== Caenorhabditis elegans ctf-4 WDHD1/CFT4 second beta-propeller domain-containing protein [Q19520] ==

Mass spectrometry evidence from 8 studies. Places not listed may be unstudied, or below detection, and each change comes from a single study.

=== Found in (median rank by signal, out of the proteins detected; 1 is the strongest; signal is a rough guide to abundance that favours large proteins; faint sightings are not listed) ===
  embryo [rank 760 of 1900 (1 study)]
  whole animal [rank 2600 of 6000 (1 study)]
  whole organism [rank 2600 of 5100 (3 studies, 1100 to 3300)]
  young adult [rank 3100 of 5400 (1 study)]

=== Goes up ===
  day 6 vs day 0, wild type, in insoluble protein aggregates from Caenorhabditis elegans: 2-fold (n=3)
  cisplatin (300 ug/ml, 6 h) vs untreated, in 1-day-old adult Caenorhabditis elegans wild-type worms: 1.4-fold (n=4)

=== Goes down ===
  mobility class C vs mobility class A, in single whole aged Caenorhabditis elegans worms: 2.9-fold (n=10)
  mobility class C vs mobility class B, in single whole aged Caenorhabditis elegans worms: 1.9-fold (n=10)